Triciribine versus vehicle for 6 h in human ALL-SIL T-ALL cells: protein changes

Human ALL-SIL T-cell acute lymphoblastic leukemia cells were treated for 6 h with 1 µM triciribine or DMSO vehicle, and their whole-cell proteomes were compared. Adenosine kinase phosphorylates triciribine to its monophosphate, the active form. This metabolite interferes with nucleotide metabolism, DNA replication and translation, which places the drug among the antimetabolites rather than among the selective Akt inhibitors.

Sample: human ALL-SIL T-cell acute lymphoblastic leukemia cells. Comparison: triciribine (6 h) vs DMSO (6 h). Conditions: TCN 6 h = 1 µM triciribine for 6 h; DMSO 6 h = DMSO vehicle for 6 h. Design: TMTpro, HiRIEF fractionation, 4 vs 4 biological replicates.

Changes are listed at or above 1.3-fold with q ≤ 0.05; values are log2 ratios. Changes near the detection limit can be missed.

Of 8162 proteins tested, 36 were higher and 60 lower in “TCN 6 h” than in “DMSO 6 h”.

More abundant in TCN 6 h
JUN Transcription factor Jun [P05412] [+2.0, 4/4 agree]
PLAU Urokinase-type plasminogen activator [P00749] [+1.2, 4/4 agree]
ATF3 Cyclic AMP-dependent transcription factor ATF-3 [P18847] [+1.1, 4/4 agree]
FAM133B Protein FAM133B [Q5BKY9] [+1.1, 4/4 agree]
ETS2 Protein C-ets-2 [P15036] [+1.0, 4/4 agree]
ATF4 Cyclic AMP-dependent transcription factor ATF-4 [P18848] [+0.9, 4/4 agree]
HBP1 HMG box-containing protein 1 [O60381] [+0.9, 4/4 agree]
SRSF6 Serine/arginine-rich splicing factor 6 [Q13247] [+0.9, 4/4 agree]
SLC25A32 Solute carrier family 25 member 32 [Q9H2D1] [+0.8, 4/4 agree]
NFE2L2 Nuclear factor erythroid 2-related factor 2 [Q16236] [+0.8, 4/4 agree]
MAT1A S-adenosylmethionine synthase isoform type-1 [Q00266] [+0.7, 4/4 agree]
WSB1 WD repeat and SOCS box-containing protein 1 [Q9Y6I7] [+0.7, 4/4 agree]
LAMC1 Laminin subunit gamma-1 [P11047] [+0.7, 4/4 agree]
SLC7A6OS Probable RNA polymerase II nuclear localization protein SLC7A6OS [Q96CW6] [+0.6, 4/4 agree]
SLC39A3 Zinc transporter ZIP3 [Q9BRY0] [+0.6, 4/4 agree]
GFPT2 Glutamine--fructose-6-phosphate aminotransferase [isomerizing] 2 [O94808] [+0.6, 4/4 agree]
ZNF548 Zinc finger protein 548 [Q8NEK5] [+0.6, 4/4 agree]
NABP1 SOSS complex subunit B2 [Q96AH0] [+0.5, 4/4 agree]
USF3 Basic helix-loop-helix domain-containing protein USF3 [Q68DE3] [+0.5, 4/4 agree]
BTG3 Protein BTG3 [Q14201] [+0.5, 4/4 agree]
KLF6 Krueppel-like factor 6 [Q99612] [+0.5, 4/4 agree]
LAPTM4A Lysosomal-associated transmembrane protein 4A [Q15012] [+0.5, 4/4 agree]
CEBPB CCAAT/enhancer-binding protein beta [P17676] [+0.5, 4/4 agree]
FBLN1 Fibulin-1 [P23142] [+0.5, 4/4 agree]
SLC39A7 Zinc transporter SLC39A7 [Q92504] [+0.4, 4/4 agree]
GBP2 Guanylate-binding protein 2 [P32456] [+0.4, 4/4 agree]
PLCH1 1-phosphatidylinositol 4,5-bisphosphate phosphodiesterase eta-1 [Q4KWH8] [+0.4, 4/4 agree]
TNKS2 Poly [ADP-ribose] polymerase tankyrase-2 [Q9H2K2] [+0.4, 4/4 agree]
TRAM1 Translocating chain-associated membrane protein 1 [Q15629] [+0.4, 4/4 agree]
NKAP NF-kappa-B-activating protein [Q8N5F7] [+0.4, 4/4 agree]
PLIN2 Perilipin-2 [Q99541] [+0.4, 4/4 agree]
ZNF708 Zinc finger protein 708 [P17019] [+0.4, 4/4 agree]
KIF4B Chromosome-associated kinesin KIF4B [Q2VIQ3] [+0.4, 4/4 agree]
SESN2 Sestrin-2 [P58004] [+0.4, 4/4 agree]
IRX5 Iroquois-class homeodomain protein IRX-5 [P78411] [+0.4, 4/4 agree]
HMGA2 High mobility group protein HMGI-C [P52926] [+0.4, 4/4 agree]

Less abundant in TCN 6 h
CDC25B M-phase inducer phosphatase 2 [P30305] [-0.8, 4/4 agree]
PALS2 Protein PALS2 [Q9NZW5] [-0.7, 4/4 agree]
ZNHIT1 Zinc finger HIT domain-containing protein 1 [O43257] [-0.7, 4/4 agree]
TMEM134 Transmembrane protein 134 [Q9H6X4] [-0.7, 4/4 agree]
SEMA4D Semaphorin-4D [Q92854] [-0.6, 4/4 agree]
SEMA5B Semaphorin-5B [Q9P283] [-0.6, 4/4 agree]
KLF2 Krueppel-like factor 2 [Q9Y5W3] [-0.6, 4/4 agree]
ZNF330 Zinc finger protein 330 [Q9Y3S2] [-0.5, 4/4 agree]
TMF1 TATA element modulatory factor [P82094] [-0.5, 4/4 agree]
PJA2 E3 ubiquitin-protein ligase Praja-2 [O43164] [-0.5, 4/4 agree]
TYRO3 Tyrosine-protein kinase receptor TYRO3 [Q06418] [-0.5, 4/4 agree]
SEC14L1 SEC14-like protein 1 [Q92503] [-0.5, 4/4 agree]
RAD51AP1 RAD51-associated protein 1 [Q96B01] [-0.5, 4/4 agree]
TJP2 Tight junction protein 2 [Q9UDY2] [-0.5, 4/4 agree]
AHNAK Neuroblast differentiation-associated protein AHNAK [Q09666] [-0.5, 4/4 agree]
PKIG cAMP-dependent protein kinase inhibitor gamma [Q9Y2B9] [-0.5, 4/4 agree]
INIP SOSS complex subunit C [Q9NRY2] [-0.5, 4/4 agree]
HBEGF Proheparin-binding EGF-like growth factor [Q99075] [-0.5, 4/4 agree]
PTMA Prothymosin alpha [P06454] [-0.5, 4/4 agree]
CDCA3 Cell division cycle-associated protein 3 [Q99618] [-0.5, 4/4 agree]
YAE1 Protein YAE1 homolog [Q9NRH1] [-0.5, 4/4 agree]
MARCKSL1 MARCKS-related protein [P49006] [-0.5, 4/4 agree]
ZNF395 Zinc finger protein 395 [Q9H8N7] [-0.5, 4/4 agree]
UBE2E3 Ubiquitin-conjugating enzyme E2 E3 [Q969T4] [-0.5, 4/4 agree]
GYG1 Glycogenin-1 [P46976] [-0.5, 4/4 agree]
WBP1L WW domain binding protein 1-like [Q9NX94] [-0.5, 4/4 agree]
SELL L-selectin [P14151] [-0.5, 4/4 agree]
PTPRCAP Protein tyrosine phosphatase receptor type C-associated protein [Q14761] [-0.5, 4/4 agree]
ZBTB34 Zinc finger and BTB domain-containing protein 34 [Q8NCN2] [-0.5, 4/4 agree]
TMSB10 Thymosin beta-10 [P63313] [-0.4, 4/4 agree]
MOB3A MOB kinase activator 3A [Q96BX8] [-0.4, 4/4 agree]
TMSB4X Thymosin beta-4 [P62328] [-0.4, 4/4 agree]
ATF7 Cyclic AMP-dependent transcription factor ATF-7 [P17544] [-0.4, 4/4 agree]
JPT1 Jupiter microtubule associated homolog 1 [Q9UK76] [-0.4, 4/4 agree]
CD6 T-cell differentiation antigen CD6 [P30203] [-0.4, 4/4 agree]
RBIS Ribosomal biogenesis factor [Q8N0T1] [-0.4, 4/4 agree]
SLC20A1 Sodium-dependent phosphate transporter 1 [Q8WUM9] [-0.4, 4/4 agree]
MEIS2 Homeobox protein Meis2 [O14770] [-0.4, 4/4 agree]
CHMP4A Charged multivesicular body protein 4a [Q9BY43] [-0.4, 4/4 agree]
FAM219B Protein FAM219B [Q5XKK7] [-0.4, 4/4 agree]
VLDLR Very low-density lipoprotein receptor [P98155] [-0.4, 4/4 agree]
SAPCD2 Suppressor APC domain-containing protein 2 [Q86UD0] [-0.4, 4/4 agree]
EIF4B Eukaryotic translation initiation factor 4B [P23588] [-0.4, 4/4 agree]
RHOU Rho-related GTP-binding protein RhoU [Q7L0Q8] [-0.4, 4/4 agree]
ENAH Protein enabled homolog [Q8N8S7] [-0.4, 4/4 agree]
ARPC5L Actin-related protein 2/3 complex subunit 5-like protein [Q9BPX5] [-0.4, 4/4 agree]
HOXA7 Homeobox protein Hox-A7 [P31268] [-0.4, 4/4 agree]
CUEDC2 CUE domain-containing protein 2 [Q9H467] [-0.4, 4/4 agree]
LUC7L2 Putative RNA-binding protein Luc7-like 2 [Q9Y383] [-0.4, 4/4 agree]
SNAP29 Synaptosomal-associated protein 29 [O95721] [-0.4, 4/4 agree]
SYNCRIP Heterogeneous nuclear ribonucleoprotein Q [O60506] [-0.4, 4/4 agree]
RCSD1 CapZ-interacting protein [Q6JBY9] [-0.4, 4/4 agree]
PRR3 Proline-rich protein 3 [P79522] [-0.4, 4/4 agree]
COA6 Cytochrome c oxidase assembly factor 6 homolog [Q5JTJ3] [-0.4, 4/4 agree]
COPRS Coordinator of PRMT5 and differentiation stimulator [Q9NQ92] [-0.4, 4/4 agree]
TRDC T cell receptor delta constant [B7Z8K6] [-0.4, 4/4 agree]
GLUL Glutamine synthetase [P15104] [-0.4, 4/4 agree]
LAT Linker for activation of T-cells family member 1 [O43561] [-0.4, 4/4 agree]
SLC30A1 Proton-coupled zinc antiporter SLC30A1 [Q9Y6M5] [-0.4, 4/4 agree]
PARPBP PCNA-interacting partner [Q9NWS1] [-0.4, 4/4 agree]

The proteins that rise include stress-responsive transcription factors: JUN (about 4-fold), ATF3, ATF4, NFE2L2, CEBPB and KLF6. The proteins that fall include cell-cycle factors such as CDC25B, RAD51AP1 and CDCA3, and T-cell surface proteins such as L-selectin, CD6 and PTPRCAP.